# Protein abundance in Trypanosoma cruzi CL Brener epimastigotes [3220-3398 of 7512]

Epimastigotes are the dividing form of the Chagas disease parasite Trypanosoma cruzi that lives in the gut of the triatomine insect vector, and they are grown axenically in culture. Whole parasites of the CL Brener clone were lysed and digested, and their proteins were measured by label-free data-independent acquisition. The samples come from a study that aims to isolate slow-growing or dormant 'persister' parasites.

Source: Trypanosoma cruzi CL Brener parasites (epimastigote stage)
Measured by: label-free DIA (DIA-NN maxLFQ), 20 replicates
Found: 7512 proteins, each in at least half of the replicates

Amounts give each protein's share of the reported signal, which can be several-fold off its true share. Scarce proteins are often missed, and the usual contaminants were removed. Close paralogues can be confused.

rank,symbol,accession,description,abundance (ppm),found_in
3220,Tc00.1047053508397.30,Q4D3E4,"SPFH domain / Band 7 family protein, putative",29,20/20
3221,Tc00.1047053510689.40,Q4D578,Serine/threonine-protein kinase TOR,29,20/20
3222,Tc00.1047053506537.299,Q4DZC9,"Retrotransposon hot spot (RHS) protein, putative",29,20/20
3223,Tc00.1047053508879.170,Q4DXE1,Mitochondrial RNA binding complex 1 subunit domain-containing protein,29,20/20
3224,Tc00.1047053507763.10,Q4CNH4,Uncharacterized protein,29,20/20
3225,Tc00.1047053506435.140,Q4E319,RanBP2-type domain-containing protein,29,20/20
3226,Tc00.1047053503399.20,Q4CQ95,"Hydrolase, alpha/beta fold family, putative",29,20/20
3227,Tc00.1047053511363.4,Q4CP72,Uncharacterized protein,29,20/20
3228,Tc00.1047053506321.330,Q4DYD5,Uncharacterized protein,29,20/20
3229,Tc00.1047053509215.19,Q4D2G7,Uncharacterized protein,29,20/20
3230,Tc00.1047053504045.120,Q4D9S4,Uncharacterized protein,29,20/20
3231,Tc00.1047053508461.420,Q4E4R7,"30S ribosomal protein S17, putative",29,20/20
3232,Tc00.1047053508307.44,Q4DRZ1,Uncharacterized protein,29,20/20
3233,Tc00.1047053509591.30,Q4D437,"Ras-family member, GTP-binding protein, putative",29,20/20
3234,Tc00.1047053510905.10,Q4CPM3,"Dispersed gene family protein 1 (DGF-1), putative",28,20/20
3235,Tc00.1047053508415.30,Q4CQM6,Protein kinase domain-containing protein,28,20/20
3236,Tc00.1047053511525.29,Q4CRH4,PIN domain-containing protein,28,20/20
3237,Tc00.1047053511653.10,Q4D4G4,"Delta-adaptin, putative",28,20/20
3238,Tc00.1047053511277.200,Q4E5H3,"RNA-binding protein, putative",28,20/20
3239,Tc00.1047053504159.50,Q4D765,"Aquaporin-like protein, putative",28,20/20
3240,Tc00.1047053506525.104,Q4DK24,AP complex subunit sigma,28,20/20
3241,Tc00.1047053504153.250,Q4E2Q8,Present in the outer mitochondrial membrane proteome 11,28,20/20
3242,Tc00.1047053506363.120,Q4DAH7,PsbP C-terminal domain-containing protein,28,20/20
3243,Tc00.1047053507063.110,Q4E022,ribonuclease Z,28,20/20
3244,Tc00.1047053507777.20,Q4CUW6,Uncharacterized protein,28,20/20
3245,Tc00.1047053511393.70,Q4D3B8,Uncharacterized protein,28,20/20
3246,Tc00.1047053511269.10,Q4D503,AN1-type domain-containing protein,28,20/20
3247,Tc00.1047053508779.50,Q4D0W9,Prokaryotic-type class I peptide chain release factors domain-containing protein,28,20/20
3248,Tc00.1047053506811.140,Q4DV03,Uncharacterized protein,28,20/20
3249,Tc00.1047053509237.151,Q4DJS5,"Calpain-like cysteine peptidase, putative",28,20/20
3250,Tc00.1047053506247.140,Q4E141,SET domain-containing protein,28,20/20
3251,Tc00.1047053509205.70,Q4D7E8,Uncharacterized protein,28,20/20
3252,Tc00.1047053508175.70,Q4E2Y7,"Lanosterol synthase, putative",28,20/20
3253,Tc00.1047053506657.79,Q4CQ10,"50S ribosomal protein L16, putative",28,20/20
3254,Tc00.1047053510143.40,Q4DAT4,UBX domain-containing protein,28,20/20
3255,Tc00.1047053511577.50,Q4DM33,"Endo-beta-N-acetylglucosaminidase, putative",28,20/20
3256,Tc00.1047053508209.30,Q4DFB8,Transmembrane protein,28,20/20
3257,Tc00.1047053508241.100,Q4DG26,Uncharacterized protein,28,20/20
3258,Tc00.1047053510895.29,Q4CRJ2,Thioesterase,28,20/20
3259,Tc00.1047053507951.15,Q4DUT3,EGF-like domain-containing protein,28,20/20
3260,Tc00.1047053506605.90,Q4DUX2,CCDC113/CCDC96 coiled-coil domain-containing protein,28,20/20
3261,Tc00.1047053410923.20,Q4CS11,"Retrotransposon hot spot (RHS) protein, putative",28,17/20
3262,Tc00.1047053511707.20,Q4CS66,Uncharacterized protein,28,20/20
3263,Tc00.1047053510535.40,Q4DE90,Uncharacterized protein,28,20/20
3264,Tc00.1047053511211.100,Q4DTN6,Alpha-ketoglutarate-dependent dioxygenase AlkB-like domain-containing protein,28,20/20
3265,Tc00.1047053511277.450,Q4E5F0,"GPI-anchor transamidase subunit 8, putative",28,20/20
3266,Tc00.1047053506287.150,Q4DIW9,Guanine nucleotide-binding protein-like 1,28,20/20
3267,Tc00.1047053508369.20,Q4CWB4,Squalene synthase,28,20/20
3268,Tc00.1047053511285.50,Q4DHA1,Protein SEY1 homolog,28,20/20
3269,Tc00.1047053511589.260,Q4DNQ1,"Glycyl-tRNA synthetase, putative",28,20/20
3270,Tc00.1047053510795.10,Q4CVI0,Tyrosine aminotransferase,28,18/20
3271,Tc00.1047053503893.100,Q4DL38,Stress-response A/B barrel domain-containing protein,28,20/20
3272,Tc00.1047053507167.240,Q4DYV8,"Retrotransposon hot spot (RHS) protein, putative",28,20/20
3273,Tc00.1047053510575.20,Q4DLW2,Uncharacterized protein,28,20/20
3274,Tc00.1047053506885.204,Q4E4I0,C3H1-type domain-containing protein,28,20/20
3275,AIP1,Q4E3K5,Putative actin-interacting protein 1,28,20/20
3276,Tc00.1047053510289.30,Q4D5N5,"Phosphatidylinositol-4-phosphate 5-kinase, putative",28,20/20
3277,Tc00.1047053511351.20,Q4CQ92,Uncharacterized protein,28,20/20
3278,Tc00.1047053506811.100,Q4DV06,Cilia- and flagella-associated protein 91,28,20/20
3279,Tc00.1047053511671.50,Q4DGM1,Nucleoporin,28,20/20
3280,Tc00.1047053508205.20,Q4CUA4,RNA helicase,28,17/20
3281,Tc00.1047053510329.380,Q4E3H5,Uncharacterized protein,28,20/20
3282,Tc00.1047053509877.10,Q4CYZ3,Enkurin domain-containing protein,28,20/20
3283,Tc00.1047053503407.10,Q4CPQ1,Uncharacterized protein,28,20/20
3284,Tc00.1047053508837.130,Q4DUF6,MIF4G domain-containing protein,28,20/20
3285,Tc00.1047053508567.49,Q4D8F9,Uncharacterized protein,28,20/20
3286,Tc00.1047053506195.230,Q4DXK3,FAD/NAD(P)-binding domain-containing protein,28,20/20
3287,Tc00.1047053508839.20,Q4D5L4,Dynein regulatory complex protein 10,28,20/20
3288,Tc00.1047053504625.80,Q4D676,Ankyrin repeat protein,28,20/20
3289,Tc00.1047053511445.90,Q4DIY5,"Dynein assembly factor 3, axonemal",28,20/20
3290,Tc00.1047053510101.380,Q4E3M4,EF-hand domain-containing protein,28,20/20
3291,Tc00.1047053506559.20,Q4E5C5,Uncharacterized protein,28,20/20
3292,Tc00.1047053511303.120,Q4DSK4,Transmembrane protein,28,20/20
3293,Tc00.1047053509731.10,Q4CLS4,"Poly-zinc finger protein 2, putative",28,20/20
3294,Tc00.1047053511867.30,Q4DKR3,Uncharacterized protein,28,20/20
3295,Tc00.1047053510597.40,Q4CSR7,"Nucleoporin (NUP54/57), putative",28,20/20
3296,Tc00.1047053507625.190,Q4DPD5,Uncharacterized protein,28,16/20
3297,MCA5,Q2VLK8,Metacaspase-5,28,20/20
3298,Tc00.1047053509551.80,Q4DJJ3,BART domain-containing protein,28,20/20
3299,Tc00.1047053507895.170,Q4DJP6,Uncharacterized protein,28,20/20
3300,Tc00.1047053510741.20,Q4DRM3,Thioredoxin domain-containing protein,27,20/20
3301,Tc00.1047053506679.200,Q4E083,Flagellar associated protein,27,20/20
3302,Tc00.1047053510091.14,Q4DB98,Uncharacterized protein,27,20/20
3303,Tc00.1047053508349.20,Q4CXT5,"tRNA nucleotidyltransferase, putative",27,20/20
3304,Tc00.1047053509179.180,Q4DPY7,"Zinc-finger protein ZPR1, putative",27,20/20
3305,Tc00.1047053508355.290,Q4E3A0,Uncharacterized protein,27,20/20
3306,Tc00.1047053508413.30,Q4D3B2,Uncharacterized protein,27,20/20
3307,Tc00.1047053506147.190,Q4DT88,Uncharacterized protein,27,20/20
3308,Tc00.1047053506351.70,Q4D787,Uncharacterized protein,27,20/20
3309,Tc00.1047053426897.10,Q4CPA8,Uncharacterized protein,27,20/20
3310,Tc00.1047053510593.30,Q4CW90,Uncharacterized protein,27,20/20
3311,Tc00.1047053511467.30,Q4DAK8,Mitochondrial import inner membrane translocase subunit TIM50,27,20/20
3312,Tc00.1047053506963.80,Q4DB22,Nucleoporin,27,20/20
3313,Tc00.1047053511557.20,Q4D6H0,Cilia- and flagella-associated protein 299,27,20/20
3314,Tc00.1047053509901.140,Q4DDT1,COP9 signalosome complex subunit 5,27,20/20
3315,Tc00.1047053508119.100,Q4DQ64,Uncharacterized protein,27,20/20
3316,Tc00.1047053508207.150,Q4DVL9,NAD-dependent protein deacetylase,27,20/20
3317,Tc00.1047053511491.80,Q4DHP2,Mitogen-activated protein kinase,27,20/20
3318,Tc00.1047053510609.80,Q4DJM3,Uncharacterized protein,27,20/20
3319,Tc00.1047053508273.10,Q4DAJ9,"AMP deaminase, putative",27,20/20
3320,Tc00.1047053511843.80,Q4DPT4,"Retrotransposon hot spot (RHS) protein, putative",27,20/20
3321,Tc00.1047053508173.54,Q4DV82,CTLH domain-containing protein,27,20/20
3322,Tc00.1047053511751.210,Q4DVU1,Flavoprotein domain-containing protein,27,20/20
3323,Tc00.1047053508741.260,Q4E346,PSI domain-containing protein,27,17/20
3324,Tc00.1047053511847.30,Q4D4N8,Uncharacterized protein,27,20/20
3325,Tc00.1047053506945.50,Q4DX93,T-complex protein 11,27,20/20
3326,Tc00.1047053506925.30,Q4E4P6,Raptor N-terminal CASPase-like domain-containing protein,27,20/20
3327,Tc00.1047053509807.20,Q4CPN1,Uncharacterized protein,27,20/20
3328,Tc00.1047053511511.10,Q4DT81,"Endosomal trafficking protein RME-8, putative",27,20/20
3329,Tc00.1047053506685.20,Q4D1A1,MMS19 nucleotide excision repair protein,27,20/20
3330,Tc00.1047053511727.145,Q4DY44,Ras-GAP domain-containing protein,27,20/20
3331,Tc00.1047053508547.20,Q4DRG4,Bms1-type G domain-containing protein,27,20/20
3332,Tc00.1047053510167.10,Q4CUM7,"Phosphatidylinositol 3-kinase 2, putative",27,20/20
3333,Tc00.1047053503525.20,Q4CWS7,"Cyclin 12, L-type",27,20/20
3334,Tc00.1047053506989.20,Q4DWA4,C2H2-type domain-containing protein,27,20/20
3335,Tc00.1047053511585.160,Q4E165,Uncharacterized protein,27,20/20
3336,Tc00.1047053508559.90,Q4DHC4,"Retrotransposon hot spot (RHS) protein, putative",27,20/20
3337,Tc00.1047053506943.80,Q4DCN7,DUF2817 domain-containing protein,27,20/20
3338,Tc00.1047053510665.10,Q4CXH3,Uncharacterized protein,27,20/20
3339,ALP3,Q4D5V4,ALP3,27,20/20
3340,Tc00.1047053503563.14,Q4CSH0,"ADG1, putative",27,20/20
3341,Tc00.1047053507663.50,Q4D4M2,"RNA helicase, putative",27,20/20
3342,Tc00.1047053507739.30,Q4DAV0,SET domain-containing protein,27,20/20
3343,Tc00.1047053504013.30,Q4D6P6,Uncharacterized protein,27,20/20
3344,Tc00.1047053508737.50,Q4DTH9,H/ACA ribonucleoprotein complex subunit,27,20/20
3345,Tc00.1047053511743.30,Q4CTP1,Uncharacterized protein,27,20/20
3346,Tc00.1047053509237.120,Q4DJS8,"Calpain-like cysteine peptidase, putative",27,20/20
3347,Tc00.1047053507603.100,Q4DW18,Plus3 domain-containing protein,27,20/20
3348,Tc00.1047053508461.260,Q4E4T5,"Bem46-like serine peptidase, putative",27,20/20
3349,Tc00.1047053503843.40,Q4CWW0,"Chaperone DnaJ protein, putative",27,20/20
3350,Tc00.1047053507669.130,Q4DRV8,Phosducin domain-containing protein,27,20/20
3351,Tc00.1047053506401.100,Q4E3T3,"DNA polymerase sigma, putative",27,20/20
3352,Tc00.1047053506265.10,Q4DT26,Uncharacterized protein,27,20/20
3353,Tc00.1047053509905.200,Q4DR49,"Trans-sialidase, putative",27,20/20
3354,Tc00.1047053509607.10,Q4DDU2,"Ubiquitin-conjugating enzyme E2, putative",27,20/20
3355,Tc00.1047053510439.10,Q4CUA0,"Heat shock protein 70, putative",27,20/20
3356,Tc00.1047053503689.10,Q4CV37,"Small GTP-binding protein Rab7, putative",27,20/20
3357,Tc00.1047053511025.10,Q4DD42,Cytoplasmic dynein 2 light intermediate chain 1,27,20/20
3358,Tc00.1047053508003.10,Q4CSQ9,"Retrotransposon hot spot (RHS) protein, putative",27,20/20
3359,Tc00.1047053506399.40,Q4D4H5,RRM domain-containing protein,27,20/20
3360,Tc00.1047053509913.24,Q4CT12,"Dynein light chain 2B, cytoplasmic, putative",27,20/20
3361,Tc00.1047053511633.70,Q4D5A8,"Protein kinase, putative",27,20/20
3362,Tc00.1047053510735.9,Q4D3X3,Uncharacterized protein,27,20/20
3363,Tc00.1047053505989.82,Q4D5M2,RuvB-like helicase,27,20/20
3364,Tc00.1047053508715.10,Q4CNS6,"Oxidoreductase, putative",27,20/20
3365,Tc00.1047053507691.50,Q4DD28,"Retrotransposon hot spot (RHS) protein, putative",27,20/20
3366,Tc00.1047053507805.20,Q4CM83,Uncharacterized protein,27,20/20
3367,Tc00.1047053511907.210,Q4DY70,Kinase binding protein CGI-121,27,20/20
3368,Tc00.1047053506893.60,Q4D0D3,Uncharacterized protein,27,20/20
3369,Tc00.1047053507615.73,Q4DN30,Importin N-terminal domain-containing protein,27,20/20
3370,Tc00.1047053507467.50,Q4DI45,Uncharacterized protein,27,20/20
3371,Tc00.1047053508613.10,Q4DBE6,Fibronectin type-III domain-containing protein,27,20/20
3372,Tc00.1047053506177.10,Q4DHU1,Peptidase M24 domain-containing protein,27,20/20
3373,Tc00.1047053508823.152,Q4D6H6,Uncharacterized protein,27,20/20
3374,Tc00.1047053508277.200,Q4E0X6,Uncharacterized protein,27,20/20
3375,Tc00.1047053511757.100,Q4DBD2,"Trans-sialidase, putative",27,13/20
3376,Tc00.1047053509799.30,Q4DIJ8,"G-actin binding protein, putative",27,20/20
3377,Tc00.1047053508625.120,Q4DBR4,Leucine carboxyl methyltransferase 1,26,20/20
3378,Tc00.1047053509789.10,Q4CZS5,Protein kinase domain-containing protein,26,20/20
3379,Tc00.1047053508831.4,Q4DX29,"Dynein heavy chain, putative",26,20/20
3380,Tc00.1047053508879.150,Q4DXE3,Dynein arm light chain,26,20/20
3381,Tc00.1047053509281.20,Q4CSS2,"Trans-sialidase, putative",26,20/20
3382,Tc00.1047053511429.10,Q4CT76,"Transmembrane protein, conserved",26,20/20
3383,Tc00.1047053510661.230,Q4DUH1,RRM domain-containing protein,26,20/20
3384,Tc00.1047053504253.10,Q4D4T8,Uncharacterized protein,26,20/20
3385,Tc00.1047053510315.40,Q4CRS6,Intraflagellar transport protein C3,26,20/20
3386,Tc00.1047053418221.20,Q4CPG9,Cyclic nucleotide-binding domain-containing protein,26,20/20
3387,Tc00.1047053503897.140,Q4DKN1,Uncharacterized protein,26,20/20
3388,Tc00.1047053509669.70,Q4DP16,Transmembrane 9 superfamily member,26,20/20
3389,Tc00.1047053506475.14,Q4DS49,"Phosphatidylinositol 3-kinase, putative",26,20/20
3390,Tc00.1047053508613.30,Q4DBE4,"Peroxisomal membrane protein 4, putative",26,20/20
3391,Tc00.1047053504105.110,Q4DZA1,Uncharacterized protein,26,20/20
3392,Tc00.1047053509901.170,Q4DDS8,DNA-(apurinic or apyrimidinic site) endonuclease,26,20/20
3393,Tc00.1047053511445.80,Q4DIY6,LisH domain-containing protein,26,20/20
3394,Tc00.1047053399389.10,Q4CTP8,Uncharacterized protein,26,20/20
3395,Tc00.1047053506485.70,Q4DAS1,Uncharacterized protein,26,20/20
3396,Tc00.1047053506221.70,Q4D8M9,Uncharacterized protein,26,20/20
3397,Tc00.1047053511385.14,Q4DKH5,ubiquitinyl hydrolase 1,26,20/20
3398,Tc00.1047053509029.130,Q4DL51,"Cyclin 1, putative",26,20/20